**Protein abundance in Candida albicans SC5314 yeast cells grown in minimal YNB medium (1 to 236 of 3306)**

Candida albicans is a fungal pathogen of humans that can grow as budding yeast or switch to filamentous pseudohyphae and hyphae. These cells were grown in yeast nitrogen base (YNB), a minimal defined medium that keeps the fungus in its yeast form, and whole-cell protein extracts were analysed. This culture serves as the baseline against which hypha-inducing media were compared.

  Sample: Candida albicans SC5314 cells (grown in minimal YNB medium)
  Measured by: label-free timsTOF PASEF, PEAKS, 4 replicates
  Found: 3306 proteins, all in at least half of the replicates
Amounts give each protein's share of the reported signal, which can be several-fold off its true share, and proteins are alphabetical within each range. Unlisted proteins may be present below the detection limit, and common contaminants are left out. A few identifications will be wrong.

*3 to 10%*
gene,protein
TDH3,Glyceraldehyde-3-phosphate dehydrogenase

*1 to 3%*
gene_name,name
ADH1,alcohol dehydrogenase
ENO1,Enolase 1
FAS1,Fatty acid synthase subunit beta
FAS2,Fatty acid synthase subunit alpha
INO1,Inositol-3-phosphate synthase
MET6,5-methyltetrahydropteroyltriglutamate--homocysteine methyltransferase
PDC11,Pyruvate decarboxylase
PGK1,Phosphoglycerate kinase

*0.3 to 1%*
symbol,protein_name
ACB1,Long-chain fatty acid transporter
ACC1,Acetyl-CoA carboxylase
ACO1,"Aconitate hydratase, mitochondrial"
ACS2,Acetyl-coenzyme A synthetase 2
ADO1,Adenosine kinase
AHP1,Thioredoxin peroxidase
ALD5,Aldehyde dehydrogenase (NAD(P)(+))
ASC1,Small ribosomal subunit protein RACK1
ATP1,ATP synthase subunit alpha
BMH1,14-3-3 protein homolog
CDC19,Pyruvate kinase
CEF3,Elongation factor 3
CIT1,Citrate synthase
CYP1,Peptidyl-prolyl cis-trans isomerase
EFT2,Elongation factor 2
FBA1,Fructose-bisphosphate aldolase
GLX3,Glyoxalase 3
GND1,"6-phosphogluconate dehydrogenase, decarboxylating"
GPM1,Phosphoglycerate mutase
HSP12,Hsp12p
HSP60,"Heat shock protein 60, mitochondrial"
HSP90,Heat shock protein 90 homolog
HXK2,Hexokinase-2
ILV5,"Ketol-acid reductoisomerase, mitochondrial"
IPP1,Inorganic pyrophosphatase
MDH1-1,Malate dehydrogenase
MSI3,Heat shock protein homolog SSE1
orf19.4149.1,Small ribosomal subunit protein uS17
PAB1,"Polyadenylate-binding protein, cytoplasmic and nuclear"
PGI1,Glucose-6-phosphate isomerase
RPL10,Large ribosomal subunit protein uL16
RPL10A,Large ribosomal subunit protein uL1
RPL13,Large ribosomal subunit protein eL13
RPL15A,Large ribosomal subunit protein eL15
RPL16A,Large ribosomal subunit protein uL13
RPL17B,Large ribosomal subunit protein uL22
RPL19A,Large ribosomal subunit protein eL19
RPL20B,Large ribosomal subunit protein eL20
RPL27A,Large ribosomal subunit protein eL27
RPL28,Large ribosomal subunit protein uL15
RPL3,Large ribosomal subunit protein uL3
RPL4B,Large ribosomal subunit protein uL4
RPL6,Large ribosomal subunit protein eL6
RPL7A,Large ribosomal subunit protein uL30
RPS0,Small ribosomal subunit protein uS2
RPS1,Small ribosomal subunit protein eS1
RPS18,Small ribosomal subunit protein uS13
RPS24,Small ribosomal subunit protein eS24
RPS3,Small ribosomal subunit protein uS3
RPS4A,40S ribosomal protein S4
RPS6A,Small ribosomal subunit protein eS6
RPS7A,Small ribosomal subunit protein eS7
RPS8A,Small ribosomal subunit protein eS8
RPS9B,Small ribosomal subunit protein uS4
SAH1,Adenosylhomocysteinase
SAM2,S-adenosylmethionine synthase
SSA2,Heat shock protein SSA2
SSB1,Hsp70 family ATPase
SSC1,"Heat shock protein SSC1, mitochondrial"
TAL1,Transaldolase
TEF1,Elongation factor 1-alpha 1
TKL1,Transketolase
TSA1B,Peroxiredoxin TSA1-B
URA2,Bifunctional carbamoylphosphate synthetase/aspartate transcarbamylase
WH11,Wh11p

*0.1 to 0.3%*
gene,name
ACH1,Acetyl-CoA hydrolase
ACT1,Actin
ADE17,Bifunctional phosphoribosylaminoimidazolecarboxamide formyltransferase/IMP cyclohydrolase
ADK1,Adenylate kinase
ALA1,Alanine--tRNA ligase
ANB1,Eukaryotic translation initiation factor 5A
APE2,Aminopeptidase 2
ARO4,"Phospho-2-dehydro-3-deoxyheptonate aldolase, tyrosine-inhibited"
ATP2,ATP synthase subunit beta
CAALFM_CR08480CA,Small ribosomal subunit protein uS14
CAM1,Translation elongation factor EF1B gamma
CAM1-1,Cam1-1p
CAR2,Ornithine aminotransferase
CAT1,Peroxisomal catalase
CDC48,AAA family ATPase
CDC60,leucine--tRNA ligase
CHC1,Clathrin heavy chain
COF1,Cofilin
CSH1,Csh1p
CSP37,Csp37p
CYC1,Cytochrome c
DED81,asparagine--tRNA ligase
EFB1,Translation elongation factor 1 subunit beta
EGD1,Nascent polypeptide-associated complex subunit beta
EGD2,Nascent polypeptide-associated complex subunit alpha
ERG10,Acetyl-CoA acetyltransferase
ERG13,Hydroxymethylglutaryl-CoA synthase
GAD1,Glutamate decarboxylase
GDH3,Glutamate dehydrogenase
GLK1,Phosphotransferase
GLT1,glutamate synthase (NADH)
GPH1,"Alpha-1,4 glucan phosphorylase"
GRP2,Putative NADPH-dependent methylglyoxal reductase GRP2
GRS1,glycine--tRNA ligase
GUA1,GMP synthase [glutamine-hydrolyzing]
GUS1,glutamate--tRNA ligase
HSP104,Chaperone ATPase
HSP70,Heat shock protein HSP70
ICL1,Isocitrate lyase
IDH1,isocitrate dehydrogenase (NAD(+))
IDH2,isocitrate dehydrogenase (NAD(+))
ILS1,isoleucine--tRNA ligase
KAR2,Endoplasmic reticulum chaperone BiP
KGD1,oxoglutarate dehydrogenase (succinyl-transferring)
KRS1,Lysine--tRNA ligase
LAT1,Acetyltransferase component of pyruvate dehydrogenase complex
LPD1,Dihydrolipoyl dehydrogenase
LSC1,Succinate--CoA ligase
LSC2,Succinate--CoA ligase
LYS12,Homoisocitrate dehydrogenase
MCR1,NADH-cytochrome b5 reductase 2
MDG1,Mdg1p
MET15,Bifunctional cysteine synthase/O-acetylhomoserine aminocarboxypropyltransferase
MIR1,Mitochondrial thiamine pyrophosphate carrier 1
MIS11,Trifunctional formate-tetrahydrofolate ligase/methenyltetrahydrofolate cyclohydrolase/methylenetetrahydrofolate dehydrogenase
MPG1,Mannose-1-phosphate guanyltransferase
NHP6,Non-histone chromosomal protein 6
orf19.10025,Importin N-terminal domain-containing protein
orf19.11414,RRM domain-containing protein
orf19.12746,Vigilin
orf19.13993,proline--tRNA ligase
orf19.2125,CipC protein
orf19.7971,Glyco_hydro_63 domain-containing protein
orf19.8300,Serine-rich adhesin for platelets
orf19.8547,Phospholipid-transporting ATPase
PDA1,Pyruvate dehydrogenase E1 component subunit alpha
PDB1,Pyruvate dehydrogenase E1 component subunit beta
PDI1,protein disulfide-isomerase
PET9,ADP/ATP translocase
PFK1,ATP-dependent 6-phosphofructokinase
PFK2,ATP-dependent 6-phosphofructokinase
PFY1,Profilin
PGM2,"phosphoglucomutase (alpha-D-glucose-1,6-bisphosphate-dependent)"
PIL1,Lipid-binding protein
PMA1,Plasma membrane ATPase
PMM1,Phosphomannomutase
POR1,Mitochondrial outer membrane protein porin
PRT1,Eukaryotic translation initiation factor 3 subunit B
PRX1,Thioredoxin peroxidase
PYC2,Pyruvate carboxylase
RCT1,Rct1p
RPL11,Large ribosomal subunit protein uL5
RPL12,Large ribosomal subunit protein uL11
RPL14,Large ribosomal subunit protein eL14
RPL18,Large ribosomal subunit protein eL18
RPL2,Large ribosomal subunit protein uL2
RPL21A,Large ribosomal subunit protein eL21
RPL23A,Large ribosomal subunit protein uL14
RPL24A,Large ribosomal subunit protein eL24
RPL25,Large ribosomal subunit protein uL23
RPL26B,Large ribosomal subunit protein uL24
RPL31B,Large ribosomal subunit protein eL31
RPL32,Large ribosomal subunit protein eL32
RPL33A,Large ribosomal subunit protein eL33
RPL35,Large ribosomal subunit protein uL29
RPL38,Large ribosomal subunit protein eL38
RPL43A,Large ribosomal subunit protein eL43
RPL5,Large ribosomal subunit protein uL18
RPL8B,Large ribosomal subunit protein eL8B
RPL9B,Large ribosomal subunit protein uL6
RPP0,60S acidic ribosomal protein P0
RPP1B,Ribosomal protein P1B
RPP2A,Ribosomal protein P2A
RPS10,Small ribosomal subunit protein eS10
RPS12,Small ribosomal subunit protein eS12
RPS13,Small ribosomal subunit protein uS15
RPS14B,Small ribosomal subunit protein uS11
RPS15,Small ribosomal subunit protein uS19
RPS16A,Small ribosomal subunit protein uS9
RPS17B,Small ribosomal subunit protein eS17
RPS19A,Small ribosomal subunit protein eS19
RPS20,Small ribosomal subunit protein uS10
RPS21,Small ribosomal subunit protein uS5
RPS21B,Small ribosomal subunit protein eS21
RPS22A,Small ribosomal subunit protein uS8A
RPS23A,Small ribosomal subunit protein uS12
RPS25B,Small ribosomal subunit protein eS25
RPS26A,Small ribosomal subunit protein eS26
RPS27,Small ribosomal subunit protein eS27
RPS5,Small ribosomal subunit protein uS7
SES1,"Serine--tRNA ligase, cytoplasmic"
SHM2,"Serine hydroxymethyltransferase, cytosolic"
SLK19,
STI1,Hsp90 cochaperone
STM1,Ribosome-associated protein STM1
TFS1,Tfs1p
THS1,threonine--tRNA ligase
TIF1,ATP-dependent RNA helicase eIF4A
TMA19,Translationally-controlled tumor protein homolog
TPI1,Triosephosphate isomerase
TTR1,Dithiol glutaredoxin
UBA1,E1 ubiquitin-activating protein
UGP1,UTP--glucose-1-phosphate uridylyltransferase
VAS1,valine--tRNA ligase
YBN5,Obg-like ATPase 1
YNK1,Nucleoside diphosphate kinase
ZWF1,Glucose-6-phosphate 1-dehydrogenase

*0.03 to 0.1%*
gene,name
ARO1,Pentafunctional AROM polypeptide
ARO3,Phospho-2-dehydro-3-deoxyheptonate aldolase
ASN1,Asparagine synthase (Glutamine-hydrolyzing) 2
CCT5,T-complex protein 1 subunit epsilon
DPS1-1,aspartate--tRNA ligase
FDH3,S-(hydroxymethyl)glutathione dehydrogenase
GCV3,Glycine cleavage system H protein
GCY1,Glycerol 2-dehydrogenase (NADP(+))
GRE3,D-xylose reductase
IMH3,Inosine-5'-monophosphate dehydrogenase
NTF2,Nuclear transport factor 2
orf19.10285,Inhibitor I9 domain-containing protein
PMI1,Mannose-6-phosphate isomerase
RBP1,FK506-binding protein 1
RGI1,Respiratory growth induced protein 1
RPN2,26S proteasome regulatory subunit RPN2
SBP1,Sbp1p
SER33,phosphoglycerate dehydrogenase
SOL3,6-phosphogluconolactonase-like protein
SRG1,HAD-superfamily hydrolase
TFP1,V-type proton ATPase catalytic subunit A
THR4,threonine synthase
TPM2,Tropomyosin
TUF1,Elongation factor Tu
VMA2,V-type proton ATPase subunit B

Glycolytic enzymes (TDH3, ENO1, PGK1, FBA1, CDC19) and the fermentative enzymes PDC11 and ADH1 lead the list, as expected for yeast growing on glucose. The fatty acid synthase subunits FAS1 and FAS2, translation elongation factors and many ribosomal proteins also rank near the top, along with MET6 and SAH1 of the methionine and S-adenosylmethionine cycle.